Title: Saccharomyces cerevisiae BBC1 Myosin tail region-interacting protein MTI1

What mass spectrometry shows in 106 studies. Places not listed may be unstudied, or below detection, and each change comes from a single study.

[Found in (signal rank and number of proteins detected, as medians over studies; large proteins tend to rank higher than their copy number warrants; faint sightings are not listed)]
• colonies; #280 of 2500 (1 study)
• meiotic cells; #520 of 2600 (1 study)
• cultured cells; #590 of 2900 (89 studies, middle half 460 to 720)

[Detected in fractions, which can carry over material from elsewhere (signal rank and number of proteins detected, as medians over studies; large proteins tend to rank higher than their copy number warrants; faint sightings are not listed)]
• cultured cells, ER membranes, Rtn1 immunoisolation; #9 of 1600 (1 study)
• cultured cells, crude membranes; #100 of 3500 (1 study)
• cultured cells, carbonate-washed membranes; #400 of 2900 (1 study)
• cultured cells, vacuoles; #360 of 1600 (2 studies, 360 to 370)
• cultured cells, ER membranes, Elo3 immunoisolation; #420 of 2100 (1 study)
• cultured cells, chromatin; #610 of 4000 (1 study)
• cultured cells, nucleus; #580 of 3400 (1 study)
• cultured cells, soluble fraction; #550 of 2700 (1 study)
• cultured cells, insoluble fraction; #620 of 3300 (1 study)
• cultured cells, mitochondria; #630 of 3000 (3 studies, 500 to 900)
• cultured cells, 6,000 g pellet; #760 of 4000 (1 study)
• cultured cells, 12,000 g pellet; #860 of 3600 (1 study)
• cultured cells, 3,000 g pellet; #1100 of 3900 (1 study)

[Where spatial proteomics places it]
• actin-associated; yeast cells
• actin cytoskeleton; yeast cells

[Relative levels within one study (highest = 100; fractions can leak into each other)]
• fractions of cultured cells: ER membranes, Rtn1 immunoisolation 100, crude membranes 12, whole 6, carbonate-washed membranes 5
• fractions of cultured cells: 50 kDa filter retentate 100, 30 kDa filter retentate 39, 100 kDa filter retentate 30
• fractions of cultured cells: 6,000 g pellet 100, 3,000 g pellet 71, 12,000 g pellet 67, 1,000 g pellet 61, down to 78,000 g pellet 24

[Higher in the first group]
• wild-type Saccharomyces cerevisiae cells grown in SCD medium | tunicamycin (4 h) vs untreated | 2.1× (n=4)
• wild-type Saccharomyces cerevisiae cells grown in SCD medium | tunicamycin (4 h) vs untreated, in rpn4 deletion cells | 1.6× (n=4)
• Saccharomyces cerevisiae cells | 37 °C for 60 min vs 25 °C, Hsf1-depleted Msn2/4-deleted cells | 7.8× (n=3)
• Saccharomyces cerevisiae cells | Hsf1 depletion with Msn2/Msn4 deletion vs wild type, at 37 °C for 60 min | 7× (n=3)
• Saccharomyces cerevisiae cells | Hsf1 depletion with Msn2/Msn4 deletion vs wild type, at 42 °C for 60 min | 1.7× (n=3)
• Saccharomyces cerevisiae anchor-away strain cells | 42 °C for 30 min vs 25 °C, Hsf1-depleted Msn2/4-deleted cells | 2.3× (n=3)
• Saccharomyces cerevisiae anchor-away strain cells | Hsf1 depletion with Msn2/Msn4 deletion vs control strain, at 37 °C for 30 min | 1.6× (n=3)
• exponentially growing Saccharomyces cerevisiae W303 cells in YEPD medium at 25 °C | ubc4 deletion vs wild type | 1.3× (n=3)
• haploid Saccharomyces cerevisiae cells grown in SCD medium | prior heat shock vs no heat shock, 1 h glucose starvation | 1.8× (n=4)
• haploid Saccharomyces cerevisiae cells grown in SCD medium | prior heat shock vs no heat shock, 20 h glucose starvation | 2.1× (n=4)

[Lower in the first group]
• Saccharomyces cerevisiae cells | 2 h recovery vs YPE growth, wild type | 1.6× (n=3)
• Saccharomyces cerevisiae BY4741 yeast cells | GC7 vs no GC7, both in wild type under 6 h nitrogen starvation | 1.5× (n=4)
• Saccharomyces cerevisiae BY4741 yeast cells | spe1 deletion vs wild type, both under 6 h nitrogen starvation | 2× (n=4)
• Saccharomyces cerevisiae BY4741 yeast cells | GC7 vs no GC7, both in spe1 deletion under 6 h nitrogen starvation | 1.7× (n=4)

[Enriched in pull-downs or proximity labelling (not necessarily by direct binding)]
• anti-GFP pull-downs from rapamycin-treated Saccharomyces cerevisiae cells | eGFP-Atg8 pull-down (wild-type Ede1) vs untagged control | 14× (n=4)
• TAP-tag purifications from Saccharomyces cerevisiae cells vs total protein extract of Saccharomyces cerevisiae cells | Pat1-TAP pull-down vs total extract | 12× (n=3)
• anti-V5 pull-downs of V5-Pdr3 from W303 yeast cells vs anti-V5 pull-downs from W303 yeast cells (no V5 tag control) | V5-Pdr3 pull-down vs untagged control, both under import stress | 4.5× (n=2)
• anti-FLAG pull-downs from lysed mitochondria of Saccharomyces cerevisiae | Phb2-FLAG pull-down vs untagged wild-type control, LDS elution | 4.9× (n=3)

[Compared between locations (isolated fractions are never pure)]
• Saccharomyces cerevisiae cells expressing Rtn1 bait grown in SCD complete medium | Rtn1-isolated ER membranes vs whole cell lysate | 1.5× higher (n=3)

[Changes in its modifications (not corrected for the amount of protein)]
• S103 phosphorylation (P47068): Saccharomyces cerevisiae cells grown in SD medium | 8 days of starvation vs exponential growth, both untreated | 2.2× lower (n=3)
• S103 phosphorylation (P47068): Saccharomyces cerevisiae cells grown in SD medium | heat shock vs exponential growth, both untreated | 2× lower (n=3)
• S103 phosphorylation (P47068): Saccharomyces cerevisiae BY4741 cells | starvation vs exponential growth | 2.3× lower (n=2)
• S158 phosphorylation (P47068): Saccharomyces cerevisiae BY4741 cells | starvation vs exponential growth | 3.2× lower (n=2)
• S166 phosphorylation (P47068): Saccharomyces cerevisiae BY4741 cells | starvation vs exponential growth | 4.2× lower (n=2)
• S565 phosphorylation (P47068): Saccharomyces cerevisiae cells grown in SD medium | 8 days of starvation vs exponential growth, both untreated | quantified only in day 8 untreated (n=3)
• S565 phosphorylation (P47068): Saccharomyces cerevisiae BY4741 cells | starvation vs exponential growth | 3× higher (n=2)
• S609 phosphorylation (P47068): Saccharomyces cerevisiae wild-type cells grown in synthetic dextrose complete medium | nitrogen starvation vs exponential growth, wild type | 1.5× higher (n=6)
• S631 phosphorylation (P47068): Saccharomyces cerevisiae cells grown in SD medium | 8 days of starvation vs exponential growth, both untreated | quantified only in exponential untreated (n=3)
• S634 phosphorylation (P47068): Saccharomyces cerevisiae cells grown in SD medium | heat shock vs exponential growth, both untreated | 7× lower (n=3)
• S634 phosphorylation (P47068): Saccharomyces cerevisiae BY4741 cells | starvation vs exponential growth | 5× lower (n=2)
• S638 phosphorylation (P47068): Saccharomyces cerevisiae cells grown in SD medium | 8 days of starvation vs exponential growth, both untreated | quantified only in exponential untreated (n=3)
• S638 phosphorylation (P47068): Saccharomyces cerevisiae cells grown in SD medium | heat shock vs exponential growth, both untreated | quantified only in exponential untreated (n=3)
• S638 phosphorylation (P47068): Saccharomyces cerevisiae BY4741 cells | starvation vs exponential growth | 7.9× lower (n=2)
• S638 and/or S640 phosphorylation (P47068): Saccharomyces cerevisiae BY4741 and GAL1-PPZ1 strain cells grown on raffinose and shifted to galactose | Ppz1 overexpression vs wild type, 240 min in galactose | 6.5× higher (n=4)
• S640 phosphorylation (P47068): Saccharomyces cerevisiae BY4741 cells | starvation vs exponential growth | 1.9× lower (n=2)
• S647 phosphorylation (P47068): Saccharomyces cerevisiae BY4741 cells | starvation vs exponential growth | 1.6× higher (n=2)
• S893 phosphorylation (P47068): Saccharomyces cerevisiae cells grown in synthetic dextrose complete medium | rapamycin for 1 h vs untreated, in npr1 deletion cells | 1.5× higher (n=3)
• T304 phosphorylation (P47068): Saccharomyces cerevisiae cells grown in synthetic dextrose complete medium | rapamycin for 1 h vs untreated, in npr1 deletion cells | 1.7× higher (n=3)
• T850 phosphorylation (P47068): Saccharomyces cerevisiae cells grown in synthetic dextrose complete medium | rapamycin for 1 h vs untreated, in npr1 deletion cells | 1.7× higher (n=3)
• T850 phosphorylation (P47068): Saccharomyces cerevisiae wild-type cells grown in synthetic dextrose complete medium | nitrogen starvation vs exponential growth, wild type | 1.6× lower (n=6)
• T894 phosphorylation (P47068): Saccharomyces cerevisiae cells grown in SD medium | 8 days of starvation vs exponential growth, both untreated | 2.6× higher (n=3)
• T894 phosphorylation (P47068): Saccharomyces cerevisiae cells grown in SD medium | heat shock vs exponential growth, both untreated | 1.8× higher (n=3)
• T895 phosphorylation (P47068): Saccharomyces cerevisiae cells grown in SD medium | 8 days of starvation vs exponential growth, both untreated | 3.6× higher (n=3)
• T895 phosphorylation (P47068): Saccharomyces cerevisiae cells grown in SD medium | heat shock vs exponential growth, both untreated | 1.7× higher (n=3)